ACP1 (Low molecular weight phosphotyrosine protein phosphatase) in Sus scrofa

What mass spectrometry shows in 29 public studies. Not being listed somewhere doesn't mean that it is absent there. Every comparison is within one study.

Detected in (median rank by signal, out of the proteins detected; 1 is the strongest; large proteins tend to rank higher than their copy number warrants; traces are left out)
• pancreatic ductal organoids [#570 of 8300 (1 study)]
• fermented sausage (Sus scrofa with Lactococcus lactis) [#330 of 1900 (1 study)]
• monocyte-derived macrophages [#100 of 170 (1 study)]
• monocyte-derived macrophages (Sus scrofa with Suid alphaherpesvirus 1) [#130 of 200 (1 study)]
• lung [#630 of 4600 (1 study)]
• longissimus dorsi muscle [#660 of 5100 (1 study)]
• monocyte-derived macrophages (Sus scrofa with African swine fever virus) [#160 of 270 (1 study)]
• lung [#830 of 4200 (2 studies, 820 to 830)]
• pancreas [#1100 of 6500 (2 studies, 820 to 1300)]
• liver [#920 of 3700 (2 studies, 590 to 1200)]
• skeletal muscle [#810 of 2600 (2 studies, 630 to 1000)]
• heart [#800 of 2000 (2 studies, 680 to 920)]
• retina [#450 of 650 (1 study)]
• distal colon [#1100 of 3200 (1 study)]
• heart left ventricle [#970 of 2400 (2 studies, 890 to 1100)]
• sperm [#710 of 1300 (1 study)]
• duodenum [#1200 of 3500 (1 study)]
• granulosa cells [#1300 of 4300 (1 study)]
• airway leukocytes [#1000 of 2400 (1 study)]
• stomach pylorus [#1100 of 3000 (1 study)]
• proximal colon [#1200 of 3500 (1 study)]
• lung lower lobe [#1200 of 3200 (1 study)]
• cerebral cortex [#1400 of 4600 (1 study)]
• lung upper lobe [#1200 of 2900 (1 study)]
• skeletal muscle (thigh) [#940 of 1700 (1 study)]
• skeletal muscle (upper arm) [#920 of 1600 (1 study)]
• adenohypophysis [#1200 of 2600 (1 study)]
• caudate nucleus [#1700 of 5100 (1 study)]
• stomach fundus [#1300 of 2400 (1 study)]
• breast [#1300 of 2200 (1 study)]
• artery [#1300 of 2100 (1 study)]
• peripheral blood mononuclear cells [#1600 of 2800 (1 study)]
• kidney [#1700 of 3300 (1 study)]
• pituitary gland [#2600 of 6400 (1 study)]
• jejunum [#2200 of 3500 (1 study)]
• ileum [#2200 of 3300 (1 study)]
• endometrium [#2800 of 5100 (1 study)]

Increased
• 6 months vs 0 months old, large-body Lijiang pigs [longissimus dorsi muscle of large-body Lijiang pigs]: 2.8x (n=3)
• 6 months vs 0 months old, small-body Lijiang pigs [longissimus dorsi muscle of small-body Lijiang pigs]: 1.6x (n=3)

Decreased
• Duchenne muscular dystrophy model (DMD exon 52 deletion) vs wild type [skeletal muscle (tibialis cranialis) of 3.5-month-old pigs]: 1.6x (n=3)